## Hydrogenase-2 large chain (hybC) in Escherichia coli

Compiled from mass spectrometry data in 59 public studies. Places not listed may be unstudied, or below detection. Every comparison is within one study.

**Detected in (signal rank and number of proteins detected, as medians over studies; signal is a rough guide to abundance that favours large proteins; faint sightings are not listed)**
- cultured cells (Escherichia coli with Eggerthella lenta)	#200 of 1300 (1 study)
- cultured cells (Escherichia coli with Piromyces finnis)	#280 of 1600 (1 study)
- adhered cells	#280 of 1000 (1 study)
- cultured cells (Escherichia coli with Escherichia phage hildybeyeler)	#560 of 2400 (1 study)
- cultured cells	#540 of 1900 (45 studies, middle half 330 to 760)
- cultured cells (Escherichia coli with Escherichia virus T7)	#940 of 2700 (1 study)
- biofilm	#930 of 2100 (2 studies, 780 to 1100)

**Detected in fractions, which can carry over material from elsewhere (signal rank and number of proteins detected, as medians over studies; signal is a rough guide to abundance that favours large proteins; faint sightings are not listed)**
- cultured cells, Tris/Triton X-100-soluble fraction	#30 of 820 (1 study)
- cultured cells, Tris/SDS-soluble fraction	#60 of 650 (1 study)
- cultured cells, insoluble fraction	#140 of 1900 (1 study)
- cultured cells, outer membrane	#66 of 400 (1 study)
- cultured cells, inclusion bodies	#110 of 1100 (1 study)
- cultured cells, membrane vesicles, gradient fraction 4	#380 of 2000 (1 study)
- cultured cells, membrane vesicles, gradient fraction 3	#350 of 1600 (1 study)
- cultured cells, membrane vesicles, gradient fraction 6	#430 of 2000 (1 study)
- cultured cells, membrane vesicles, gradient fraction 5	#440 of 2000 (1 study)
- cultured cells, membrane vesicles, gradient fraction 7	#450 of 2000 (1 study)
- cultured cells, membranes	#460 of 2000 (1 study)
- cultured cells, membrane vesicles, gradient fraction 8	#460 of 2000 (1 study)
- cultured cells, membrane vesicles	#410 of 1500 (1 study)
- cultured cells, membrane vesicles, gradient fraction 11	#500 of 1900 (1 study)

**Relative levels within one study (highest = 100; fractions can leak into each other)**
- fractions of cultured cells: membrane vesicles, gradient fraction 4 100, membrane vesicles, gradient fraction 3 91, membrane vesicles, gradient fraction 5 80, membrane vesicles, gradient fraction 6 73, down to membrane vesicles, gradient fraction 10 57
- fractions of cultured cells: Tris/Triton X-100-soluble fraction 100, Tris/SDS-soluble fraction 41, Tris-soluble fraction 3

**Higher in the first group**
- TMN vs water control [biofilms of Escherichia coli strain Ec223]: 2.1-fold (n=4)
- early stationary phase vs exponential phase [Escherichia coli K-12 DH5α cells grown in M9LB medium]: 3.3-fold (n=3)
- hfq deletion vs wild type [Escherichia coli K-12 MG1655 cells grown in Gutnick minimal medium and nitrogen-starved for 24 h]: 1.7-fold (n=3)
- nitroxoline-resistant mutant M10 vs wild type [Escherichia coli ATCC 25922 grown to early stationary phase in Mueller-Hinton broth]: 1.6-fold (n=4)
- glucose plus casamino acids vs glucose only, strain LY177 [Escherichia coli cells grown in M9 minimal medium]: quantified only in LY177 CAA (n=3)

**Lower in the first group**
- L31 deletion vs wild type [Escherichia coli K-12 MG1655 cells]: 3-fold (n=3)
- CP4-57 prophage deletion vs wild type, mid-log in LB [Escherichia coli BW25113 cultures]: 1.6-fold (n=3)
- CP4-57 prophage deletion vs wild type, both with pMW118 vector [Escherichia coli BW25113 cultures carrying the pMW118 vector]: 1.7-fold (n=3)
- valine added vs no addition, editing-deficient IleRS [Escherichia coli K-12 cells]: quantified only in ed blank (n=4)
- norvaline added vs no addition, editing-deficient IleRS [Escherichia coli K-12 cells]: quantified only in ed blank (n=4)
- periplasmic hGH production (Hbp signal peptide) vs empty vector [Escherichia coli W3110 Δrha cells carrying a rhamnose-inducible expression vector, grown in LB]: 1.6-fold (n=3)
- periplasmic hGH production (OmpA signal peptide) vs empty vector [Escherichia coli W3110 Δrha cells carrying a rhamnose-inducible expression vector, grown in LB]: 1.7-fold (n=3)
- periplasmic hGH production (PhoA signal peptide) vs empty vector [Escherichia coli W3110 Δrha cells carrying a rhamnose-inducible expression vector, grown in LB]: 1.6-fold (n=3)
- nanopillar surface NW-850-5 vs smooth titanium control surface [Escherichia coli K12 cells recovered from titanium discs after 24 h]: 1.9-fold (n=3)
- fur deletion vs wild type, anaerobic growth [uropathogenic Escherichia coli CFT073 cells grown in MOPS glucose minimal medium]: 3.3-fold (n=3)
- aerobic vs anaerobic growth, wild type [uropathogenic Escherichia coli CFT073 cells grown in MOPS glucose minimal medium]: 7.1-fold (n=3)
- fur deletion vs wild type, anaerobic growth [Escherichia coli K-12 MG1655 cells grown in MOPS glucose minimal medium]: 4.2-fold (n=3)
- aerobic vs anaerobic growth, wild type [Escherichia coli K-12 MG1655 cells grown in MOPS glucose minimal medium]: 14-fold (n=3)
- 90 min outgrowth vs stationary phase (0 min) [Escherichia coli K-12 cells growing in LB]: 2.9-fold (n=2)
- nitroxoline-resistant mutant M1 vs wild type [Escherichia coli ATCC 25922 grown to early stationary phase in Mueller-Hinton broth]: 1.6-fold (n=4)
- recA deletion vs wild type, both treated with ciprofloxacin [Escherichia coli ATCC 25922 cultures in LB medium]: 2.3-fold (n=6)
- recA deletion vs wild type, both treated with ciprofloxacin [Escherichia coli clinical isolate FI14 cultures in LB medium]: 2.4-fold (n=6)
- 2,2'-dipyridyl (iron chelation) vs no chelator, in tusA deletion [Escherichia coli BW25113 cells grown anaerobically in LB with nitrate]: 7-fold (n=3)

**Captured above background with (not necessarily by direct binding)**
- Resc4 pull-down vs column without bait [soluble lysate of Escherichia coli on Ni-NTA columns]: quantified only in Resc4 bait (n=2)

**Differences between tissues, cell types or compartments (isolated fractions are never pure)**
- Tris/Triton X-100-soluble fraction vs Tris-soluble fraction [Escherichia coli K-12 MG1655 cells grown in LB to early stationary phase]: 50-fold higher (n=3)
- Tris/SDS-soluble fraction vs Tris-soluble fraction [Escherichia coli K-12 MG1655 cells grown in LB to early stationary phase]: 15-fold higher (n=3)